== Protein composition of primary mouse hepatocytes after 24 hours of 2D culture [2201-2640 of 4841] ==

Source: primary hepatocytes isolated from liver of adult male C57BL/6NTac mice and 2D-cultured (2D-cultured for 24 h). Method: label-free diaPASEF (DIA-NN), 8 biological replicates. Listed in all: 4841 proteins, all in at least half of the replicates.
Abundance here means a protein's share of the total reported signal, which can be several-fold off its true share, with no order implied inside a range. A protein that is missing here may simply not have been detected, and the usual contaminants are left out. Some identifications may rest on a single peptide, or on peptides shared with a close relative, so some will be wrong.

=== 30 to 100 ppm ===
Abcb4 (Phosphatidylcholine translocator ABCB4); Abcb7 (Iron-sulfur clusters transporter ABCB7, mitochondrial); Abcc6 (ATP-binding cassette sub-family C member 6); Abce1 (ATP-binding cassette sub-family E member 1); Acaca (Acetyl-CoA carboxylase 1); Acot4 (Peroxisomal succinyl-coenzyme A thioesterase); Acsf3 (Malonate--CoA ligase ACSF3, mitochondrial); Actbl2 (Beta-actin-like protein 2); Acy3 (N-acyl-aromatic-L-amino acid amidohydrolase (carboxylate-forming)); Acyp1 (Acylphosphatase-1); Adam17 (Disintegrin and metalloproteinase domain-containing protein 17); Adrm1 (Proteasomal ubiquitin receptor ADRM1); Agk (Acylglycerol kinase, mitochondrial); Airim (AFG2-interacting ribosome maturation factor); Ajuba (LIM domain-containing protein ajuba); Akap12 (A-kinase anchor protein 12); Akap13 (A-kinase anchor protein 13).
Aldh16a1 (Aldehyde dehydrogenase family 16 member A1); Ankrd46 (Ankyrin repeat domain-containing protein 46); Aox1 (Aldehyde oxidase 1); Ap2a1/Ap2a2 (AP-2 complex subunit alpha-1); Ap2a2 (AP-2 complex subunit alpha-2); Apeh (Acylamino-acid-releasing enzyme); Apmap (Adipocyte plasma membrane-associated protein); Apoh (Beta-2-glycoprotein 1); Arf6 (ADP-ribosylation factor 6); Arfgap1 (ADP-ribosylation factor GTPase-activating protein 1); Arglu1 (Arginine and glutamate-rich protein 1); Arih1 (E3 ubiquitin-protein ligase ARIH1); Arl3 (ADP-ribosylation factor-like protein 3); Arl6ip5 (PRA1 family protein 3); Arpc2 (Actin-related protein 2/3 complex subunit 2); As3mt (Arsenite methyltransferase); Ascc2 (Activating signal cointegrator 1 complex subunit 2).
Asns (Asparagine synthetase [glutamine-hydrolyzing]); Aspscr1 (Tether containing UBX domain for GLUT4); Atp6ap1 (V-type proton ATPase subunit S1); Atp6v1a (V-type proton ATPase catalytic subunit A); Atxn7l3b (Ataxin-7-like protein 3B); Bccip (BRCA2 and CDKN1A-interacting protein); Bcl10 (B-cell lymphoma/leukemia 10); Bloc1s4 (Biogenesis of lysosome-related organelles complex 1 subunit 4); Blvra (Biliverdin reductase A); Bmp2k (BMP-2-inducible protein kinase); Capn2 (Calpain-2 catalytic subunit); Ccdc12 (Coiled-coil domain-containing protein 12); Ccdc86 (Coiled-coil domain-containing protein 86); Cdc123 (Translation initiation factor eIF2 assembly protein); Cdc34 (Ubiquitin-conjugating enzyme E2 R1); Cdc37l1 (Hsp90 co-chaperone Cdc37-like 1); Cdc42ep5 (Cdc42 effector protein 5).
Cdkn2c (Cyclin-dependent kinase 4 inhibitor C); Cdo1 (Cysteine dioxygenase type 1); Cers2 (Ceramide synthase 2); Cetn2 (Centrin-2); Chchd6 (MICOS complex subunit Mic25); Chd4 (Chromodomain-helicase-DNA-binding protein 4); Cherp (Calcium homeostasis endoplasmic reticulum protein); Chmp3 (Charged multivesicular body protein 3); Chmp6 (Charged multivesicular body protein 6); Ciao2a (Cytosolic iron-sulfur assembly component 2A); Cilp2 (Cartilage intermediate layer protein 2); Cirbp (Cold-inducible RNA-binding protein); Cisd3 (CDGSH iron-sulfur domain-containing protein 3, mitochondrial); Clcc1 (Chloride channel CLIC-like protein 1); Cldnd1 (Claudin domain-containing protein 1); Clpb (Mitochondrial disaggregase); Cmas (N-acylneuraminate cytidylyltransferase).
Cmc4 (Cx9C motif-containing protein 4); Cog2 (Conserved oligomeric Golgi complex subunit 2); Commd6 (COMM domain-containing protein 6); Copg2 (Coatomer subunit gamma-2); Coq4 (Ubiquinone biosynthesis protein COQ4 homolog, mitochondrial); Coq5 (2-methoxy-6-polyprenyl-1,4-benzoquinol methylase, mitochondrial); Coq6 (Ubiquinone biosynthesis monooxygenase COQ6, mitochondrial); Cox19 (Cytochrome c oxidase assembly protein COX19); Csde1 (Cold shock domain-containing protein E1); Cse1l (Exportin-2); Csrp3 (Cysteine and glycine-rich protein 3); Ctdsp1 (Carboxy-terminal domain RNA polymerase II polypeptide A small phosphatase 1); Ctnna2 (Catenin alpha-2); Cwc27 (Spliceosome-associated protein CWC27 homolog); Cyp4a10 (Cytochrome P450 4A10); Cyp8b1 (7-alpha-hydroxycholest-4-en-3-one 12-alpha-hydroxylase); Dcps (m7GpppX diphosphatase).
Ddah2 (Putative hydrolase DDAH2); Ddb1 (DNA damage-binding protein 1); Ddx19a (ATP-dependent RNA helicase DDX19A); Ddx46 (Probable ATP-dependent RNA helicase DDX46); Ddx47 (Probable ATP-dependent RNA helicase DDX47); Dffa (DNA fragmentation factor subunit alpha); Dhcr7 (7-dehydrocholesterol reductase); Dhrs11 (Dehydrogenase/reductase SDR family member 11); Dhx15 (ATP-dependent RNA helicase DHX15); Dlgap4 (Disks large-associated protein 4); Dnajb4 (DnaJ homolog subfamily B member 4); Dnajc21 (DnaJ homolog subfamily C member 21); Dnajc5 (DnaJ homolog subfamily C member 5); Dnase2 (Deoxyribonuclease-2-alpha); Dnlz (DNL-type zinc finger protein); Dnm2 (Dynamin-2); Dpf2 (Zinc finger protein ubi-d4).
Drap1 (Dr1-associated corepressor); Ecsit (Evolutionarily conserved signaling intermediate in Toll pathway, mitochondrial); Efcc1 (EF-hand and coiled-coil domain-containing protein 1); Ehd3 (EH domain-containing protein 3); Eif2b5 (Translation initiation factor eIF2B subunit epsilon); Eif2s3x (Eukaryotic translation initiation factor 2 subunit 3, X-linked); Eif3e (Eukaryotic translation initiation factor 3 subunit E); Eif3i (Eukaryotic translation initiation factor 3 subunit I); Eif3l (Eukaryotic translation initiation factor 3 subunit L); Eif3m (Eukaryotic translation initiation factor 3 subunit M); Eif4a3 (Eukaryotic initiation factor 4A-III); Eif4ebp3 (Eukaryotic translation initiation factor 4E-binding protein 3); Eif4g3 (Eukaryotic translation initiation factor 4 gamma 3); Elavl1 (ELAV-like protein 1); Elovl2 (Very long chain fatty acid elongase 2); Emc2 (ER membrane protein complex subunit 2); Emc4 (ER membrane protein complex subunit 4).
Entpd5 (Ectonucleoside triphosphate diphosphohydrolase 5); Erbin (Erbin); Esf1 (ESF1 homolog); Etf1 (Eukaryotic peptide chain release factor subunit 1); Exosc10 (Exosome complex component 10); Exosc6 (Exosome complex component MTR3); F10 (Coagulation factor X); F3 (Tissue factor); Fam25a (Protein FAM25A); Fhl3 (Four and a half LIM domains protein 3); Fkbp4 (Peptidyl-prolyl cis-trans isomerase FKBP4); Fkbp5 (Peptidyl-prolyl cis-trans isomerase FKBP5); Fkbp8 (Peptidyl-prolyl cis-trans isomerase FKBP8); Fnbp1l (Formin-binding protein 1-like); Fv4 (Retrovirus-related Env polyprotein from Fv-4 locus); Gcn1 (Stalled ribosome sensor GCN1); Gga1 (ADP-ribosylation factor-binding protein GGA1).
Ggcx (Vitamin K-dependent gamma-carboxylase); Gmppb (Mannose-1-phosphate guanylyltransferase catalytic subunit beta); Gmps (GMP synthase [glutamine-hydrolyzing]); Gna11/Gnaq (Guanine nucleotide-binding protein subunit alpha-11); Gna13 (Guanine nucleotide-binding protein subunit alpha-13); Gnas (Guanine nucleotide-binding protein G(s) subunit alpha isoforms short); Gpalpp1 (GPALPP motifs-containing protein 1); Gpam (Glycerol-3-phosphate acyltransferase 1, mitochondrial); Gpkow (G-patch domain and KOW motifs-containing protein); Gpld1 (Phosphatidylinositol-glycan-specific phospholipase D); Gps1 (COP9 signalosome complex subunit 1); Grcc10 (Protein C10); Grpel2 (GrpE protein homolog 2, mitochondrial); Gsdmd (Gasdermin-D); Gspt1 (Eukaryotic peptide chain release factor GTP-binding subunit ERF3A); Gsr (Glutathione reductase, mitochondrial); Gss (Glutathione synthetase).
Guk1 (Guanylate kinase); Gusb (Beta-glucuronidase); Hacd3 (Very-long-chain (3R)-3-hydroxyacyl-CoA dehydratase 3); Hars1 (Histidine--tRNA ligase, cytoplasmic); Hbb-y (Hemoglobin subunit epsilon-Y2); Hbs1l (HBS1-like protein); Hccs (Holocytochrome c-type synthase); Hectd1 (E3 ubiquitin-protein ligase HECTD1); Hnrnpa0 (Heterogeneous nuclear ribonucleoprotein A0); Hnrnpul1 (Heterogeneous nuclear ribonucleoprotein U-like protein 1); Hnrnpul2 (Heterogeneous nuclear ribonucleoprotein U-like protein 2); Hook2 (Protein Hook homolog 2); Hscb (Iron-sulfur cluster co-chaperone protein HscB); Hsd17b11 (Estradiol 17-beta-dehydrogenase 11); Hsd17b12 (Very-long-chain 3-oxoacyl-CoA reductase); Hsd17b6 (17-beta-hydroxysteroid dehydrogenase type 6); Hsd3b7 (3 beta-hydroxysteroid dehydrogenase type 7).
Hspa13 (Heat shock 70 kDa protein 13); Htatsf1 (17S U2 SnRNP complex component HTATSF1); Huwe1 (E3 ubiquitin-protein ligase HUWE1); Ifit1 (Antiviral innate immune response effector IFIT1); Il1rn (Interleukin-1 receptor antagonist protein); Ilf3 (Interleukin enhancer-binding factor 3); Insr (Insulin receptor); Ipo7 (Importin-7); Irf2bpl (Probable E3 ubiquitin-protein ligase IRF2BPL); Irf3 (Interferon regulatory factor 3); Irgq (Immunity-related GTPase family Q protein); Isoc1 (Isochorismatase domain-containing protein 1); Itsn1 (Intersectin-1); Jun (Transcription factor Jun); Jund (Transcription factor JunD); Kdm3a (Lysine-specific demethylase 3A); Kif21b (Kinesin-like protein KIF21B).
Klc1/Klc2/Klc4 (Kinesin light chain 1); Klc4 (Kinesin light chain 4); Kpna3 (Importin subunit alpha-4); Kras/Hras (GTPase KRas); Lad1 (Ladinin-1); Lamc1 (Laminin subunit gamma-1); Lbr (Delta(14)-sterol reductase LBR); Lemd3 (Inner nuclear membrane protein Man1); Lsm14a (Protein LSM14 homolog A); Lsm5 (U6 snRNA-associated Sm-like protein LSm5); Lta4h (Leukotriene A-4 hydrolase); Ltv1 (Protein LTV1 homolog); Ly6d (Lymphocyte antigen 6D); Macf1 (Microtubule-actin cross-linking factor 1, isoforms 1/2/3/4); Malsu1 (Mitochondrial assembly of ribosomal large subunit protein 1); Man1a1 (Mannosyl-oligosaccharide 1,2-alpha-mannosidase IA); Map7d1 (MAP7 domain-containing protein 1).
Marcks (Myristoylated alanine-rich C-kinase substrate); Mars1 (Methionine--tRNA ligase, cytoplasmic); Mat2a/Mat1a (S-adenosylmethionine synthase isoform type-2); Mbd2 (Methyl-CpG-binding domain protein 2); Mbd3 (Methyl-CpG-binding domain protein 3); Mbnl1 (Muscleblind-like protein 1); Mcat (Malonyl-CoA-acyl carrier protein transacylase, mitochondrial); Mcrip1 (Mapk-regulated corepressor-interacting protein 1); Mcrip2 (MAPK regulated corepressor interacting protein 2); Mesd (LRP chaperone MESD); Mfap1a/Mfap1b (Microfibrillar-associated protein 1A); Mier1 (Mesoderm induction early response protein 1); Mme (Neprilysin); Morf4l2 (Mortality factor 4-like protein 2); Mrpl1 (Large ribosomal subunit protein uL1m); Mrpl15 (Large ribosomal subunit protein uL15m); Mrpl18 (Large ribosomal subunit protein uL18m).
Mrpl37 (Large ribosomal subunit protein mL37); Mrpl39 (Large ribosomal subunit protein mL39); Mrpl45 (Large ribosomal subunit protein mL45); Mrpl55 (Large ribosomal subunit protein mL55); Mrps10 (Small ribosomal subunit protein uS10m); Mrps14 (Small ribosomal subunit protein uS14m); Mrps15 (Small ribosomal subunit protein uS15m); Mrps18b (Small ribosomal subunit protein mS40); Mrps35 (Small ribosomal subunit protein mS35); mt-Nd3 (NADH-ubiquinone oxidoreductase chain 3); Mtco1 (Cytochrome c oxidase subunit 1); Mtif3 (Translation initiation factor IF-3, mitochondrial); Mug2 (Murinoglobulin-2); Mvd (Diphosphomevalonate decarboxylase); Myo1e (Unconventional myosin-Ie); Ncln (BOS complex subunit NCLN); Ndufa11 (NADH dehydrogenase [ubiquinone] 1 alpha subcomplex subunit 11).
Ndufa6 (NADH dehydrogenase [ubiquinone] 1 alpha subcomplex subunit 6); Ndufaf5 (Arginine-hydroxylase NDUFAF5, mitochondrial); Nectin1 (Nectin-1); Nedd4l (E3 ubiquitin-protein ligase NEDD4-like); Nelfe (Negative elongation factor E); Nfs1 (Cysteine desulfurase); Nherf2 (Na(+)/H(+) exchange regulatory cofactor NHE-RF2); Nhsl3 (NHS-like protein 3); Nmral1 (NmrA-like family domain-containing protein 1); Npm3 (Nucleoplasmin-3); Nqo2 (Ribosyldihydronicotinamide dehydrogenase [quinone]); Nr3c1 (Glucocorticoid receptor); Nrdc (Nardilysin); Nrf1 (Nuclear respiratory factor 1); Nrn1 (Neuritin); Nsf (Vesicle-fusing ATPase); Nudt12 (NAD-capped RNA hydrolase NUDT12).
Nudt19 (Acyl-coenzyme A diphosphatase NUDT19); Nudt9 (ADP-ribose pyrophosphatase, mitochondrial); Nutf2 (Nuclear transport factor 2); Ocln (Occludin); Odr4 (Protein odr-4 homolog); Ogfr (Opioid growth factor receptor); Ogt (UDP-N-acetylglucosamine--peptide N-acetylglucosaminyltransferase 110 kDa subunit); Optn (Optineurin); Orm1 (Alpha-1-acid glycoprotein 1); Oxr1 (Oxidation resistance protein 1); P01878 (Ig alpha chain C region); P4ha2 (Prolyl 4-hydroxylase subunit alpha-2); Pafah1b1 (Platelet-activating factor acetylhydrolase IB subunit beta); Pak3 (Serine/threonine-protein kinase PAK 3); Pakap (PALM2-AKAP2 fusion protein); Pappa (Pappalysin-1); Parg (Poly(ADP-ribose) glycohydrolase).
Pcmtd1 (Protein-L-isoaspartate O-methyltransferase domain-containing protein 1); Pctp (Phosphatidylcholine transfer protein); Pdcl (Phosducin-like protein); Pde12 (2',5'-phosphodiesterase 12); Pdk1 ([Pyruvate dehydrogenase (acetyl-transferring)] kinase isozyme 1, mitochondrial); Pdzd11 (PDZ domain-containing protein 11); Pet117 (Protein PET117 homolog, mitochondrial); Pex1 (Peroxisomal ATPase PEX1); Pex3 (Peroxisomal biogenesis factor 3); Pfkfb1 (6-phosphofructo-2-kinase/fructose-2,6-bisphosphatase 1); Pgcka1 (PDCD10 and GCKIII kinases-associated protein 1); Pgghg (Protein-glucosylgalactosylhydroxylysine glucosidase); Pgm3 (Phosphoacetylglucosamine mutase); Phyhd1 (Phytanoyl-CoA dioxygenase domain-containing protein 1); Pitrm1 (Presequence protease, mitochondrial); Plekha7 (Pleckstrin homology domain-containing family A member 7); Poldip2 (Polymerase delta-interacting protein 2).
Polr2d (DNA-directed RNA polymerase II subunit RPB4); Ppp1r12c (Protein phosphatase 1 regulatory subunit 12C); Ppp6r1 (Serine/threonine-protein phosphatase 6 regulatory subunit 1); Ppt2 (Lysosomal thioesterase PPT2); Prep (Prolyl endopeptidase); Prkar1a (cAMP-dependent protein kinase type I-alpha regulatory subunit); Prmt5 (Protein arginine N-methyltransferase 5); Prp4k (Serine/threonine-protein kinase PRP4 homolog); Prpf31 (U4/U6 small nuclear ribonucleoprotein Prp31); Psma2 (Proteasome subunit alpha type-2); Psmb2 (Proteasome subunit beta type-2); Psmb3 (Proteasome subunit beta type-3); Psmb5 (Proteasome subunit beta type-5); Psmd6 (26S proteasome non-ATPase regulatory subunit 6); Psme3ip1 (PSME3-interacting protein); Psmf1 (Proteasome inhibitor PI31 subunit); Ptpa (Serine/threonine-protein phosphatase 2A activator).
Ptprk (Receptor-type tyrosine-protein phosphatase kappa); Pxmp2 (Peroxisomal membrane protein 2); Q6PIU9 (Uncharacterized protein FLJ45252 homolog); Q8VE95 (UPF0598 protein C8orf82 homolog); Q9D7E4 (UPF0449 protein C19orf25 homolog); Rab10 (Ras-related protein Rab-10); Rab12/Rab8a/Rab4a/… (Ras-related protein Rab-12); Ralbp1 (RalA-binding protein 1); Rbbp9 (Serine hydrolase RBBP9); Rbm26 (RNA-binding protein 26); Rbm27 (RNA-binding protein 27); Rbm33 (RNA-binding protein 33); Rbm42 (RNA-binding protein 42); Rbms1 (RNA-binding motif, single-stranded-interacting protein 1); Rcc1 (Regulator of chromosome condensation); Rcn2 (Reticulocalbin-2); Rer1 (Protein RER1).
Retreg1 (Reticulophagy regulator 1); Rhot1 (Mitochondrial Rho GTPase 1); Riok3 (Serine/threonine-protein kinase RIO3); Rnpep (Aminopeptidase B); Rnps1 (RNA-binding protein with serine-rich domain 1); Rpl21 (Large ribosomal subunit protein eL21); Rpl22l1 (Ribosomal protein eL22-like 1); Rpl29 (Large ribosomal subunit protein eL29); Rpl34 (Large ribosomal subunit protein eL34); Rpl36a (Large ribosomal subunit protein eL42); Rpp25l (Ribonuclease P protein subunit p25-like protein); Rps26 (Small ribosomal subunit protein eS26); Rsad2 (S-adenosylmethionine-dependent nucleotide dehydratase RSAD2); Rsl1d1 (Ribosomal L1 domain-containing protein 1); Rsu1 (Ras suppressor protein 1); Samhd1 (Deoxynucleoside triphosphate triphosphohydrolase SAMHD1); Sap30bp (SAP30-binding protein).
Sbds (Ribosome maturation protein SBDS); Scamp1 (Secretory carrier-associated membrane protein 1); Scamp3 (Secretory carrier-associated membrane protein 3); Sco2 (Protein SCO2 homolog, mitochondrial); Scrn3 (Secernin-3); Sec16b (Protein transport protein Sec16B); Sel1l (Protein sel-1 homolog 1); Selenos (Selenoprotein S); Septin2 (Septin-2); Septin7 (Septin-7); Serpina1e (Alpha-1-antitrypsin 1-5); Sfxn5 (Sideroflexin-5); Sgf29 (SAGA-associated factor 29); Sh3glb1 (Endophilin-B1); Shpk (Sedoheptulokinase); Shroom2 (Protein Shroom2); Sirt5 (NAD-dependent protein deacylase sirtuin-5, mitochondrial).
Slc26a1 (Sulfate anion transporter 1); Slc39a8 (Metal cation symporter ZIP8); Slc6a13 (Sodium- and chloride-dependent GABA transporter 2); Slc7a2 (Cationic amino acid transporter 2); Slco1a6/Slco1a4 (Solute carrier organic anion transporter family member 1A6); Slx9 (Ribosome biogenesis protein SLX9 homolog); Smarca2 (SWI/SNF-related matrix-associated actin-dependent regulator of chromatin subfamily A member 2); Snrnp27 (U4/U6.U5 small nuclear ribonucleoprotein 27 kDa protein); Snrpd2 (Small nuclear ribonucleoprotein Sm D2); Snrpd3 (Small nuclear ribonucleoprotein Sm D3); Sorbs3 (Vinexin); Spcs1 (Signal peptidase complex subunit 1); Specc1 (Cytospin-B); Specc1l (Cytospin-A); Sppl2a (Signal peptide peptidase-like 2A); St3gal1 (CMP-N-acetylneuraminate-beta-galactosamide-alpha-2,3-sialyltransferase 1); Stmn1 (Stathmin).
Strn4 (Striatin-4); Supt4h1a/Supt4h1b (Transcription elongation factor SPT4-A); Supt5h (Transcription elongation factor SPT5); Syf2 (Pre-mRNA-splicing factor SYF2); Sypl1 (Synaptophysin-like protein 1); Szrd1 (SUZ RNA-binding domain-containing); Tacc1 (Transforming acidic coiled-coil-containing protein 1); Them4 (Acyl-coenzyme A thioesterase THEM4); Thnsl2 (Threonine synthase-like 2); Thoc7 (THO complex subunit 7 homolog); Timm21 (Mitochondrial import inner membrane translocase subunit Tim21); Timm22 (Mitochondrial import inner membrane translocase subunit Tim22); Timm23 (Mitochondrial import inner membrane translocase subunit Tim23); Tm9sf3 (Transmembrane 9 superfamily member 3); Tm9sf4 (Transmembrane 9 superfamily member 4); Tmco1 (Calcium load-activated calcium channel); Tmem126a (Transmembrane protein 126A).
Tmem14c (Transmembrane protein 14C); Tmem160 (Transmembrane protein 160); Tmem230 (Transmembrane protein 230); Tmem59 (Transmembrane protein 59); Tmx2 (Thioredoxin-related transmembrane protein 2); Tmx4 (Thioredoxin-related transmembrane protein 4); Tnpo1 (Transportin-1); Tomm22 (Mitochondrial import receptor subunit TOM22 homolog); Tomm5 (Mitochondrial import receptor subunit TOM5 homolog); Tpd52l1 (Tumor protein D53); Tpk1 (Thiamine pyrophosphokinase 1); Trabd (TraB domain-containing protein); Trafd1 (TRAF-type zinc finger domain-containing protein 1); Trim32 (E3 ubiquitin-protein ligase TRIM32); Trio (Triple functional domain protein); Trip10 (Cdc42-interacting protein 4); Tsc22d1 (TSC22 domain family protein 1).
Tuft1 (Tuftelin); Twf1 (Twinfilin-1); Txlng (Gamma-taxilin); Txndc9 (Thioredoxin domain-containing protein 9); Tymp (Thymidine phosphorylase); Ubac1 (Ubiquitin-associated domain-containing protein 1); Ubac2 (Ubiquitin-associated domain-containing protein 2); Ube2a (Ubiquitin-conjugating enzyme E2 A); Ube2i (SUMO-conjugating enzyme UBC9); Ube2v2 (Ubiquitin-conjugating enzyme E2 variant 2); Ubl7 (Ubiquitin-like protein 7); Ubtf (Nucleolar transcription factor 1); Ufd1 (Ubiquitin recognition factor in ER-associated degradation protein 1); Ugt1a9/Ugt1a1/Ugt1a6 (UDP-glucuronosyltransferase 1A9); Ugt3a1 (UDP-glucuronosyltransferase 3A1); Use1 (Vesicle transport protein USE1); Usp10 (Ubiquitin carboxyl-terminal hydrolase 10).
Usp47 (Ubiquitin carboxyl-terminal hydrolase 47); Usp9x (Ubiquitin carboxyl-terminal hydrolase 9X); Utp14a (U3 small nucleolar RNA-associated protein 14 homolog A); Vps37a (Vacuolar protein sorting-associated protein 37A); Vps4a (Vacuolar protein sorting-associated protein 4A); Washc3 (WASH complex subunit 3); Wbp11 (WW domain-binding protein 11); Ylpm1 (YLP motif-containing protein 1); Ythdf3 (YTH domain-containing family protein 3); Zc3h18 (Zinc finger CCCH domain-containing protein 18); Zc3hav1 (Zinc finger CCCH-type antiviral protein 1); Znf148 (Zinc finger protein 148); Znf638 (Zinc finger protein 638); Znf706 (Zinc finger protein 706); Zng1 (Zinc-regulated GTPase metalloprotein activator 1).